Gallus gallus KLC2 Kinesin light chain

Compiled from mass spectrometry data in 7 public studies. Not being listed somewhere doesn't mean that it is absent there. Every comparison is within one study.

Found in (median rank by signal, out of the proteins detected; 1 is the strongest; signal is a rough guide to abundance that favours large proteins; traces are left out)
brain	rank 750 of 6300 (1 study)
bursa of Fabricius (Gallus gallus with Reticuloendotheliosis virus)	rank 1000 of 5600 (1 study)
midbrain	rank 1300 of 5800 (1 study)
chondrogenic micromass culture	rank 1400 of 5900 (1 study)
embryonic fibroblasts	rank 1000 of 2300 (1 study)
liver	rank 1900 of 5300 (1 study)
DT40 cells	rank 1900 of 4100 (1 study)

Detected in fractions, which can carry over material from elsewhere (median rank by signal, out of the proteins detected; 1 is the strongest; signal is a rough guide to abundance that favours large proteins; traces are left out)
DT40 cells, chromatin	rank 1400 of 5700 (1 study)

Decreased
day 15 vs day 1 of chondrogenic culture, in chondrogenic micromass cultures from chicken embryonic limb bud chondroprogenitor cells: 1.9x (n=3)
day 6 vs day 1 of chondrogenic culture, in chondrogenic micromass cultures from chicken embryonic limb bud chondroprogenitor cells: 2.6x (n=3)